== PC O-16:0_16:0 ==

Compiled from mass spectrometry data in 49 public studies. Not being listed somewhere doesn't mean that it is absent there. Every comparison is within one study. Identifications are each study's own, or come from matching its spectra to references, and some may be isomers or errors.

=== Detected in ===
- blood plasma (Homo sapiens) [6 studies]
- MIA PaCa-2 cells (Homo sapiens) [3 studies]
- blood plasma (Mus musculus) [3 studies]
- left ventricle (Homo sapiens) [2 studies]
- PANC-1 cells (Homo sapiens) [2 studies]
- heart (Mus musculus) [2 studies]
- right ventricle (Ovis aries) [2 studies]
- 1771 cells (Canis lupus familiaris) [1 study]
- 17CM98 cells (Canis lupus familiaris) [1 study]
- Abram cells (Canis lupus familiaris) [1 study]
- Bliley cells (Canis lupus familiaris) [1 study]
- C2 cells (Canis lupus familiaris) [1 study]
- CML10C2 cells (Canis lupus familiaris) [1 study]
- CML6M cells (Canis lupus familiaris) [1 study]
- CMT12 cells (Canis lupus familiaris) [1 study]
- CMT27 cells (Canis lupus familiaris) [1 study]
- CTAC cells (Canis lupus familiaris) [1 study]
- Cindy-HSA cells (Canis lupus familiaris) [1 study]
- D17 cells (Canis lupus familiaris) [1 study]
- DH82 cells (Canis lupus familiaris) [1 study]
- Den-HSA cells (Canis lupus familiaris) [1 study]
- Gracie cells (Canis lupus familiaris) [1 study]
- HMPOS cells (Canis lupus familiaris) [1 study]
- Jones cells (Canis lupus familiaris) [1 study]
- McKinley cells (Canis lupus familiaris) [1 study]
- Moresco cells (Canis lupus familiaris) [1 study]
- Nike cells (Canis lupus familiaris) [1 study]
- OS24 cells (Canis lupus familiaris) [1 study]
- OSA8 cells (Canis lupus familiaris) [1 study]
- PARKS cells (Canis lupus familiaris) [1 study]
- SB cells (Canis lupus familiaris) [1 study]
- STSA-1 cells (Canis lupus familiaris) [1 study]
- Tyler1 cells (Canis lupus familiaris) [1 study]
- Tyler2 cells (Canis lupus familiaris) [1 study]
- skeletal muscle (Danio rerio) [1 study]
- HEK293 cells (Homo sapiens) [1 study]
- K562 cells (Homo sapiens) [1 study]
- tongue (Homo sapiens) [1 study]
- dedifferentiated liposarcoma cells (Homo sapiens) [1 study]
- subcutaneous adipose tissue (Homo sapiens) [1 study]
- visceral adipose tissue (Homo sapiens) [1 study]
- superior frontal grey matter (Homo sapiens) [1 study]
- superior frontal white matter (Homo sapiens) [1 study]
- superior parietal grey matter (Homo sapiens) [1 study]
- superior parietal white matter (Homo sapiens) [1 study]
- A375 cells (Homo sapiens) [1 study]
- A549 cells (Homo sapiens) [1 study]
- A549 cells (Homo sapiens with Rickettsia parkeri) [1 study]
- HCT116 spheroids (Homo sapiens) [1 study]
- HT-29 spheroids (Homo sapiens) [1 study]
- aortic valve (Homo sapiens) [1 study]
- U2OS cells (Homo sapiens) [1 study]
- RCC4 cells (Homo sapiens) [1 study]
- dorsolateral prefrontal cortex (Homo sapiens) [1 study]
- HT-1080 cells (Homo sapiens) [1 study]
- brain (Mesocricetus auratus) [1 study]
- C2C12 cells (Mus musculus) [1 study]
- brain (Mus musculus) [1 study]
- brown adipose tissue (Mus musculus) [1 study]
- ear skin (Mus musculus) [1 study]
- eye (Mus musculus) [1 study]
- kidney (Mus musculus) [1 study]
- liver (Mus musculus) [1 study]
- skeletal muscle (Mus musculus) [1 study]
- small intestine (Mus musculus) [1 study]
- testis (Mus musculus) [1 study]
- embryonic fibroblasts (Mus musculus) [1 study]
- adipose tissue (Mus musculus) [1 study]
- bone marrow myeloid cells (Mus musculus) [1 study]
- heart ventricle (Mus musculus) [1 study]
- CD8+ T cells (Mus musculus) [1 study]
- bone marrow-derived macrophages (Mus musculus) [1 study]
- cultured cells (Mycoplasma mycoides) [1 study]
- blood serum (Rattus norvegicus) [1 study]
- lung (Rattus norvegicus) [1 study]
- blood plasma (Rattus norvegicus) [1 study]
- optic chiasm (Xenopus laevis) [1 study]
- optic tectum (Xenopus laevis) [1 study]

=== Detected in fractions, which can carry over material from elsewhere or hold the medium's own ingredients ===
- skeletal muscle, mitochondria (Homo sapiens) [1 study]
- frontal cortex, extracellular vesicles (Homo sapiens) [1 study]
- kidney cortex, mitochondria (Rattus norvegicus) [1 study]

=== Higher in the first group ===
- ranolazine vs no ranolazine, in vemurafenib-resistant cells — human A375 melanoma cells — 3.2-fold (n=4)
- pansteatitis vs healthy, in males — adipose tissue of wild-caught male Mozambique tilapia from Loskop Dam — 3.7-fold (n=9)
- calcific vs mildly diseased section — tricuspid aortic valve tissue from female patients with fibro-calcific aortic valve disease — 2.1-fold (n=6)
- calcific vs mildly diseased section — tricuspid aortic valve tissue from male patients with fibro-calcific aortic valve disease — 1.5-fold (n=8)
- alkylglycerol diet vs standard chow, in dilated cardiomyopathy — blood plasma of 26-week-old female mice — 5-fold (n=7)
- alkylglycerol diet vs standard chow, in non-transgenic mice — blood plasma of 26-week-old female mice — 5.1-fold (n=11)
- alkylglycerol diet vs standard chow, in dilated cardiomyopathy — blood plasma of 26-week-old male mice — 4.6-fold (n=8)
- colorectal cancer vs healthy controls — human feces — 1.7-fold (n=30)
- alkylglycerol diet vs standard chow, in dilated cardiomyopathy — ventricles of 26-week-old female mice — 9.8-fold (n=7)
- alkylglycerol diet vs standard chow, in non-transgenic mice — ventricles of 26-week-old female mice — 16-fold (n=11)
- alkylglycerol diet vs standard chow, in dilated cardiomyopathy — ventricles of 26-week-old male mice — 9.2-fold (n=8)
- alkylglycerol diet vs standard chow, in non-transgenic mice — ventricles of 26-week-old male mice — 14-fold (n=7)

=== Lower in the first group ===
- vemurafenib-resistant vs parental — human A375 melanoma cells — 1.6-fold (n=4)
- streptozotocin-induced diabetes (16 weeks) vs non-diabetic vehicle — blood plasma of adult male FVB/NJ mice — 2.7-fold (n=6)
- LPS plus IFNγ vs untreated — bone marrow-derived macrophages from mice — 6.2-fold (n=4)
- phosphoethanolamine (1 day) vs control medium — activated OT-I CD8+ T cells from mice expanded in culture — 2.7-fold (n=5)
- phosphoethanolamine (3 days) vs control medium — activated OT-I CD8+ T cells from mice expanded in culture — 4-fold (n=5)
- phosphoethanolamine (5 days) vs control medium — activated OT-I CD8+ T cells from mice expanded in culture — 4.5-fold (n=5)
- cerulenin (IC50, 48 h) vs control — human HCT 116 colorectal cancer spheroids — 1.6-fold (n=5)
- 1000 nM methotrexate (24 h) vs vehicle — human K562 cells — 2.9-fold (n=10)